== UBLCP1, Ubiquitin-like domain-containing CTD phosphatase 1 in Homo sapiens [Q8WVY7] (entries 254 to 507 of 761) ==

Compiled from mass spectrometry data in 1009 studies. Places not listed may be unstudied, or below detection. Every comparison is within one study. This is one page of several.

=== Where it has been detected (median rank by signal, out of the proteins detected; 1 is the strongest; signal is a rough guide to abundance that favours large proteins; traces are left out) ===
stem cell-derived cardiomyocyte aggregates — #1600 of 4000 (1 study)
Caki-1 cells — #1500 of 3400 (1 study)
ReN-derived astrocytes — #1200 of 2300 (1 study)
PEER cells — #1500 of 3400 (1 study)
choroid plexus organoids — #2000 of 6300 (1 study)
EA.hy926 cells — #2300 of 7900 (2 studies, 1500 to 3000)
HEK293 Flp-In cells — #2400 of 8400 (1 study)
endothelial cells — #1700 of 4300 (1 study)
astrocytes (Homo sapiens with Human immunodeficiency virus 1 with Severe acute respiratory syndrome coronavirus 2) — #1900 of 5600 (1 study)
pancreas — #2000 of 6200 (3 studies, 1700 to 3200)
SCC13 cells — #1700 of 4400 (1 study)
JSQ-3 cells — #1500 of 3300 (1 study)
Ramos cells — #1700 of 4500 (5 studies, 920 to 2400)
OV81.2 cells — #2200 of 7200 (1 study)
CCRF-CEM cells — #1600 of 3600 (1 study)
HD-MB03 cells — #1700 of 4300 (2 studies, 1400 to 2100)
HEK293T cells (Homo sapiens with Severe acute respiratory syndrome coronavirus 2) — #1900 of 5200 (1 study)
pluripotent stem cell-derived neurons — #1700 of 4100 (1 study)
ovarian tumor — #2200 of 7300 (3 studies, 2100 to 2500)
teratoma — #1500 of 3400 (1 study)
pluripotent stem cells — #2000 of 5600 (1 study)
HMy2.C1R cells — #2300 of 7700 (1 study)
myotubes — #1600 of 3500 (2 studies, 1300 to 1800)
T47D cells — #2000 of 5600 (5 studies, 840 to 3100)
cytotrophoblast progenitor cells — #1400 of 2900 (1 study)
iPSC-derived microglia — #2100 of 6500 (3 studies, 2000 to 3900)
cultured breast cell line — #2200 of 6900 (1 study)
glioma stem cells — #2500 of 8500 (2 studies, 1600 to 3300)
myocardium — #2100 of 6000 (1 study)
U251 cells — #2200 of 6600 (2 studies, 2000 to 2300)
Ewing sarcoma cells — #2300 of 7300 (1 study)
CD34+ bone marrow cells — #1700 of 4100 (1 study)
LNCaP cells — #2100 of 6100 (6 studies, 1400 to 2600)
92-1 cells — #1400 of 2900 (1 study)
breast tumor — #1800 of 4500 (4 studies, 1300 to 2500)
mesenchymal stem cells — #2100 of 6300 (3 studies, 1800 to 3500)
prostate cancer cells — #2400 of 8400 (2 studies, 1800 to 3100)
rectal cancer — #1700 of 4000 (1 study)
umbilical vein endothelial cells — #2100 of 5900 (3 studies, 1500 to 2600)
iPS cells — #1700 of 3800 (4 studies, 1400 to 1900)
SeAx cells — #1600 of 3500 (1 study)
exocrine pancreas — #2000 of 5800 (2 studies, 1900 to 2200)
Calu-3 cells — #2300 of 7400 (2 studies, 1300 to 3400)
SW620 cells — #2200 of 6700 (4 studies, 1600 to 2500)
SD-1 cells — #2000 of 5700 (1 study)
SaOS-2 cells — #2000 of 5400 (2 studies, 1500 to 2500)
urothelial tumoroids — #1700 of 3800 (1 study)
ACHN cells — #1600 of 3400 (1 study)
Mast97 cells — #2500 of 8700 (1 study)
cortical organoids — #1900 of 4900 (4 studies, 670 to 2900)
glioblastoma tumor — #1500 of 3100 (1 study)
SKM-1 cells — #2100 of 6000 (1 study)
skin — #1600 of 3400 (7 studies, 1100 to 3300)
MFM223 and MDA-MB-231 cells — #2300 of 6900 (1 study)
A431/CCKBR cells — #1600 of 3500 (1 study)
synovial membrane — #2300 of 7000 (1 study)
A549-ACE2 cells — #2100 of 5700 (3 studies, 1900 to 2100)
iPSC-derived neurons — #2300 of 6900 (5 studies, 540 to 2400)
iPSC-derived midbrain progenitor cells — #2200 of 6700 (1 study)
HFF-1 cells — #1900 of 4700 (4 studies, 1700 to 2000)
1BR3-hTERT cells — #2400 of 7400 (1 study)
HSB-2 cells — #1600 of 3300 (1 study)
HK-2 cells (Homo sapiens with Severe acute respiratory syndrome coronavirus 2) — #1800 of 4300 (1 study)
143B cells — #1900 of 4500 (1 study)
bone marrow mesenchymal stromal cells — #1900 of 4800 (2 studies, 1800 to 2000)
iPSC-derived cardiomyocytes — #2200 of 6200 (5 studies, 1400 to 3700)
UPMD2 cells — #1600 of 3200 (1 study)
MV4-11 cells — #2200 of 6300 (6 studies, 1400 to 2600)
PC-3 cells — #2300 of 6900 (7 studies, 1800 to 2900)
peripheral blood leukemia cells — #2100 of 5600 (3 studies, 1700 to 3600)
keratinocytes — #1800 of 4000 (5 studies, 1600 to 2600)
NLF cells — #1700 of 3600 (1 study)
iPSC-derived macrophages — #2000 of 5300 (3 studies, 1800 to 3700)
dentate gyrus — #2000 of 4900 (1 study)
SK-MEL-28 cells — #2300 of 7000 (2 studies, 2200 to 2500)
HFFF-TERT fibroblasts — #2300 of 6900 (2 studies, 1800 to 2900)
retinal pigment epithelium — #2400 of 7100 (1 study)
MOLM-13 cells — #2500 of 7600 (2 studies, 2200 to 2700)
temporal cortex — #2000 of 4800 (2 studies, 1700 to 2200)
OMM2.5 cells — #1600 of 3400 (1 study)
H4 cells — #2000 of 5100 (1 study)
RCC4 cells — #2300 of 6300 (1 study)
renal proximal tubular epithelial cells — #2500 of 7500 (1 study)
RKO cells — #2100 of 5200 (9 studies, middle half 1800 to 2200)
epidermis — #1500 of 2600 (1 study)
K029A cells — #2300 of 6600 (1 study)
renal proximal tubular epithelial cells (Homo sapiens with BK polyomavirus) — #2500 of 7500 (1 study)
SW48 cells — #1700 of 3400 (1 study)
dermal microvascular endothelial cells — #2300 of 6700 (2 studies, 1800 to 2900)
A-498 cells — #2100 of 5300 (2 studies, 1600 to 2600)
H441 cells — #2500 of 7700 (2 studies, 2500 to 2600)
tumor interstitial fluid — #1400 of 2200 (1 study)
HFF-1 cells (Homo sapiens with Human betaherpesvirus 5) — #2000 of 5100 (1 study)
RD cells — #2500 of 7700 (2 studies, 1800 to 3300)
P12-ICHIKAWA cells — #1700 of 3300 (1 study)
tumor — #2300 of 6200 (1 study)
breast — #2200 of 5900 (3 studies, 1600 to 3600)
A549 cells (Homo sapiens with Influenza B virus) — #2100 of 5300 (1 study)
kidney organoids — #1800 of 3800 (2 studies, 1600 to 2100)
bone marrow mesenchymal progenitor cells — #1700 of 3500 (1 study)
A549 cells (Homo sapiens with Severe acute respiratory syndrome coronavirus 2) — #2000 of 4500 (3 studies, 1300 to 2200)
KGN cells — #2000 of 4600 (2 studies, 1500 to 2500)
VCaP cells — #2300 of 6300 (2 studies, 2000 to 2600)
HFFF-TERT fibroblasts (Homo sapiens with Vaccinia virus) — #2400 of 6900 (2 studies, 2000 to 2900)
luminal progenitor cells — #2200 of 5800 (1 study)
U-87 MG cells — #2500 of 7400 (3 studies, 1500 to 2800)
NCI-H1568 cells — #2500 of 7200 (1 study)
AML cells — #2200 of 5800 (4 studies, 880 to 3600)
HFFF2 cells (Homo sapiens with Human betaherpesvirus 5) — #2400 of 6800 (1 study)
MAST109 cells — #2700 of 8700 (1 study)
ChiPS4 cells — #1800 of 3900 (1 study)
bladder cancer cell lines — #2100 of 4900 (1 study)
NCI-H292 cells — #2300 of 6000 (1 study)
fibroblasts (Homo sapiens with Murine respirovirus) — #2500 of 7300 (1 study)
EGI-1 cells — #2200 of 5800 (1 study)
frontal lobe — #1600 of 3000 (1 study)
A549-ACE2 cells (Homo sapiens with Severe acute respiratory syndrome-related coronavirus) — #2200 of 5700 (1 study)
lung tumor — #2200 of 5700 (4 studies, 1300 to 2800)
RC-K8 cells — #2600 of 7800 (1 study)
ACH-3P cells — #1500 of 2600 (1 study)
cardiac fibroblasts — #1700 of 3200 (2 studies, 1500 to 1800)
HFFF-TERT fibroblasts (Homo sapiens with human cytomegalovirus) — #2300 of 5800 (1 study)
bone marrow leukemic blasts — #1400 of 2200 (1 study)
TT cells — #2700 of 8100 (1 study)
cartilage chondrocytes — #1700 of 3100 (1 study)
N/TERT keratinocytes — #2000 of 4700 (1 study)
LX-2 cells — #2500 of 7300 (2 studies, 1900 to 3200)
dental pulp stem cells — #2000 of 4400 (1 study)
cholangiocytes — #2600 of 7500 (1 study)
articular chondrocytes — #2600 of 7200 (1 study)
A549 cells (Homo sapiens with Human adenovirus C serotype 5) — #2300 of 5600 (1 study)
head and neck squamous cell carcinoma tumor — #2900 of 9200 (1 study)
HFF-1 cells (Homo sapiens with Monkeypox virus) — #1700 of 3000 (1 study)
dermal fibroblasts — #2300 of 5700 (9 studies, middle half 2000 to 2700)
NCI-H1975 cells — #2200 of 5500 (2 studies, 1800 to 2700)
NCI-H1650 cells — #1800 of 3300 (1 study)
OCI-AML5 cells — #2300 of 5900 (1 study)
UPMM3 cells — #1700 of 3200 (1 study)
patient-derived tumoroids — #2500 of 6600 (1 study)
ERα-CALUX cells — #2100 of 4700 (1 study)
PLB-985 cells — #2400 of 5900 (1 study)
U1 cells (Homo sapiens with Human immunodeficiency virus 1) — #2500 of 6400 (1 study)
OCI cells — #1600 of 2900 (1 study)
iPSC-derived retinal pigment epithelium — #2700 of 7600 (1 study)
HepG2 cells — #2600 of 7200 (15 studies, middle half 2300 to 3000)
oral squamous cell carcinoma — #2100 of 4600 (1 study)
UT-7 cells — #2400 of 5900 (1 study)
colorectal cancer organoids — #2400 of 6300 (2 studies, 1600 to 3300)
NCI-H660 cells — #3000 of 9500 (1 study)
gastric cancer cell lines — #2700 of 7500 (1 study)
UMRC-2 cells — #1500 of 2400 (1 study)
iPSC-derived endothelial cells — #2500 of 6700 (1 study)
coronary artery smooth muscle cells — #1900 of 3800 (1 study)
PANC-1 and stellate cell co-culture — #1400 of 2000 (1 study)
Patu-T cells — #1600 of 2800 (1 study)
liver metastasis — #2600 of 7000 (1 study)
SNU-423 cells — #2500 of 6600 (1 study)
SK-HEP-1 cells — #1900 of 3600 (1 study)
GSC456 glioblastoma stem cells — #2600 of 7000 (1 study)
T2 cells — #2100 of 4700 (1 study)
SW1710 cells — #1600 of 2500 (1 study)
EOL-1 cells — #2400 of 5900 (1 study)
colorectal adenoma — #2300 of 5200 (2 studies)
A549-hACE2 cells (Homo sapiens with Severe acute respiratory syndrome coronavirus 2) — #2600 of 6700 (1 study)
LS174T cells — #1900 of 3500 (1 study)
tumor pericytes — #2400 of 5600 (1 study)
midbrain organoids — #2100 of 4400 (2 studies, 1700 to 2500)
H1792 cells — #1700 of 2900 (1 study)
DLD-1 cells — #2100 of 4200 (8 studies, middle half 1800 to 2200)
C1R cells — #1500 of 2200 (1 study)
Hs 766T cells — #1700 of 2700 (1 study)
synovial fibroblasts — #2500 of 6000 (1 study)
HaCaT cells — #2700 of 7100 (4 studies, 1600 to 3300)
activated CD4+ T cells — #1900 of 3400 (1 study)
PSN1 cells — #3000 of 8900 (1 study)
SK-N-BE(2) cells — #2600 of 6600 (2 studies, 1900 to 3300)
SUIT-2 cells — #1600 of 2500 (1 study)
C-28/I2 cells — #2000 of 3800 (1 study)
293T cells — #2400 of 5400 (2 studies, 1800 to 2900)
A549-hACE2 cells — #2600 of 6700 (1 study)
anterior lens capsule — #2400 of 5500 (1 study)
olfactory bulb — #1900 of 3300 (1 study)
exocrine pancreas parenchyma — #2500 of 5900 (1 study)
BT40 cells — #2200 of 4600 (1 study)
HBLAK cells — #1600 of 2400 (1 study)
AC16 cells — #2600 of 6500 (2 studies, 2500 to 2700)
esophagus — #2500 of 5900 (2 studies, 2300 to 2800)
COR-L24 cells — #3000 of 8500 (1 study)
hepatic stellate cells — #2600 of 6400 (1 study)
KYSE-270 cells — #3000 of 8300 (1 study)
trophoblast stem cells — #2400 of 5200 (2 studies, 1900 to 2800)
monocytes — #1700 of 2800 (3 studies, 1500 to 1800)
tonsil — #2300 of 5000 (1 study)
KCNR cells — #3100 of 8700 (1 study)
U937 cells — #2600 of 6100 (4 studies, 2000 to 3300)
SIG-M5 cells — #2500 of 5800 (1 study)
hippocampus — #2100 of 4100 (1 study)
pelvis — #2400 of 5400 (1 study)
HT-29 cells — #3200 of 9100 (3 studies, 2200 to 3800)
NT2-D1 cells — #2300 of 4800 (1 study)
Purkinje cells — #1900 of 3400 (1 study)
ML-2 cells — #2500 of 5800 (1 study)
ALL-SIL cells — #1900 of 3300 (1 study)
HepaRG cells — #1600 of 2400 (1 study)
cerebral cortex — #2500 of 5500 (4 studies, 2200 to 3000)
HepAD38 cells — #2200 of 4400 (1 study)
kidney — #2500 of 5400 (2 studies, 2300 to 2600)
SU.86.86 cells — #3000 of 7900 (1 study)
WPMY-1 cells — #1900 of 3100 (1 study)
hCMEC/D3 cells — #2500 of 5500 (2 studies, 1600 to 3400)
pancreatic stellate cells — #2200 of 4200 (1 study)
UPMM2 cells — #1800 of 3000 (1 study)
SK-BR-3 cells — #2500 of 5600 (1 study)
monocyte-derived macrophages — #2600 of 5800 (5 studies, 2300 to 3500)
QH cells — #2000 of 3500 (1 study)
HEL cells — #2500 of 5500 (1 study)
myoblasts — #1800 of 2700 (2 studies, 1300 to 2300)
imBMEP-A cells — #2000 of 3500 (1 study)
colon — #2400 of 4800 (3 studies, 2200 to 2500)
SCaBER cells — #2500 of 5400 (1 study)
fibroblasts (Homo sapiens with human cytomegalovirus) — #2800 of 6600 (1 study)
dermal lymphatic endothelial cells — #2300 of 4600 (1 study)
293T cells (Homo sapiens with Severe acute respiratory syndrome coronavirus 2) — #3000 of 7600 (1 study)
SCC61 cells — #2000 of 3300 (1 study)
vertebra bone marrow — #2500 of 5400 (1 study)
LOUCY cells — #2100 of 3600 (1 study)
H9 embryonic stem cells — #2300 of 4600 (1 study)
Hep3B2.1-7 cells — #2800 of 6600 (1 study)
thyroid gland — #2200 of 4000 (3 studies, 790 to 2200)
HPDE cells — #1700 of 2500 (1 study)
neural stem cell spheroids — #1800 of 2600 (1 study)
ECRF24 cells — #2000 of 3300 (1 study)
PL-21 cells — #2600 of 5700 (1 study)
stratum corneum — #2100 of 3500 (1 study)
kidney tubules — #2400 of 5000 (1 study)
NCI-H838 cells — #1900 of 3100 (1 study)
OVCAR-3 cells — #3200 of 8700 (2 studies, 1800 to 4600)
HFFF-TERT fibroblasts (Homo sapiens with Human betaherpesvirus 5) — #2900 of 7000 (2 studies, 2800 to 3100)
MCF-7 cells — #2800 of 6400 (20 studies, middle half 2000 to 3200)
HMEC-1 cells — #2000 of 3300 (1 study)
liver sinusoidal endothelial cells — #2900 of 6800 (1 study)
MCF7 and T47D cells — #3000 of 7400 (1 study)
cultured adipocytes — #2700 of 6000 (1 study)
Caco-2 cells — #2500 of 5200 (5 studies, 1600 to 2700)
brain microvascular endothelial cells — #2500 of 4900 (5 studies, 1800 to 3900)
olfactory mucosa — #2000 of 3300 (1 study)
Kasumi-1 cells — #2500 of 5000 (2 studies, 2500 to 2600)
DKFZ-BT40 cells — #2700 of 5600 (1 study)
monocytes (Homo sapiens with Zika virus) — #1900 of 2800 (1 study)
HPAF-II cells — #2500 of 4900 (1 study)
Capan-2 cells — #2500 of 4900 (1 study)
QBI-293 cells — #3000 of 7000 (1 study)
NB4 cells — #2500 of 4900 (2 studies, 1700 to 3300)
SK-N-SH cells (Homo sapiens with Japanese encephalitis virus) — #2000 of 3200 (1 study)